Mus musculus BLOC-2 complex member HPS3 (Hps3)

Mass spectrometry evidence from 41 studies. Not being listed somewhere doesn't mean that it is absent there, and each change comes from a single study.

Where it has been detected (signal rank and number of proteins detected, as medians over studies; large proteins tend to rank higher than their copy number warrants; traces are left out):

  marginal zone B cells | rank 1500 of 4900 (1 study)
  splenic marginal zone B cells | rank 1500 of 4900 (1 study)
  MutuDC cells | rank 3100 of 6400 (1 study)
  B16-F10 cells | rank 3300 of 7400 (1 study)
  preosteoclasts | rank 3000 of 5600 (1 study)
  nucleus pulposus | rank 2700 of 4300 (1 study)
  blood progenitor cells | rank 3900 of 8300 (1 study)
  bone marrow-derived macrophages | rank 3600 of 6300 (3 studies, 3600 to 3900)
  B16 cells | rank 3500 of 5600 (1 study)
  ML-1 cells | rank 4000 of 7000 (1 study)
  spinal cord macrophages | rank 4300 of 8400 (1 study)
  mini-oocytes | rank 3700 of 6000 (1 study)
  B cells | rank 4100 of 7000 (2 studies, 3700 to 4400)
  splenic red pulp macrophages | rank 4000 of 6400 (1 study)
  CD8+ T cells | rank 4500 of 7700 (1 study)
  AML cells | rank 3900 of 5600 (1 study)
  spleen | rank 4500 of 7400 (2 studies, 4400 to 4600)
  Th2 cells | rank 4700 of 7200 (1 study)
  microglia | rank 4800 of 7400 (1 study)
  CD4+ T cells | rank 4700 of 7100 (1 study)
  liver | rank 4800 of 7200 (1 study)
  cultured microglia | rank 4900 of 7000 (1 study)
  T cells | rank 5100 of 7400 (1 study)
  lung | rank 5900 of 9700 (1 study)
  IMG microglial cells | rank 5500 of 8100 (1 study)
  visceral adipose tissue | rank 5800 of 8700 (1 study)
  subcutaneous adipose tissue | rank 5800 of 8700 (1 study)
  glomeruli | rank 6400 of 9700 (1 study)

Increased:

  8-cell embryo vs 4-cell embryo — mouse oocytes and preimplantation embryos — quantified only in 8-cell (n=3)
  activated vs naive — primary B cells from mouse lymph nodes — 2.7x (n=3)
  methyl beta-cyclodextrin (6 h) vs vehicle — membrane fraction of bone marrow cells from INR leukemic mice cultured ex vivo — 1.5x (n=3)
  DSS colitis day 80 vs healthy — decellularized extracellular matrix of colon from mice — 1.8x (n=5)
  Pam3CSK4 (100 ng/mL, 6 h) vs untreated — immortalized bone-marrow-derived macrophages from mice — 3.7x (n=3)
  transfected Kdo2-lipid A (1 ng/mL, 24 h) vs untreated — immortalized bone-marrow-derived macrophages from mice — 7.5x (n=3)
  Pam3CSK4 priming then transfected lipid IVa vs untreated — immortalized bone-marrow-derived macrophages from mice — 5.2x (n=3)
  wild-type Citrobacter rodentium infection vs uninfected — intestinal epithelial cells isolated from the colon of mice — 1.3x (n=2)
  tirapazamine-resistant subline (kept in 5 µM tirapazamine) vs parental line — mouse MH22a hepatoma cells — 1.3x (n=3)
  IFN-γ and LPS (24 h) vs untreated — mouse RAW264.7 macrophage cell line — 3.1x (n=3, technical repeats)
  4 weeks vs 1 week of age — spleen of C57BL/6J mice — 1.6x (n=10)

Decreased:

  anti-IgM + anti-CD40 (40 h) vs naive — B cells purified from lymph nodes of adult C57BL/6 mice — 2.1x (n=3)
  6-AN/Cys@ZIF-8 (24 h) vs untreated — mouse Hepa1-6 hepatoma cells — 1.9x (n=4)
  early pachytene vs zygotene spermatocytes — sorted male germ cells from mouse testis — 1.9x (n=3)

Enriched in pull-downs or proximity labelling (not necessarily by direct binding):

  APEX2-CDK3 proximity labeling vs control AAV — biotin-phenol proximity-labeled streptavidin pull-downs from AAV-infected primary mouse cortical neurons — quantified only in APEX2-CDK3 (n=3)

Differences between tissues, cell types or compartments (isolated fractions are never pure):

  pDC vs cDC2 — Mus musculus — 1.8x lower (n=4)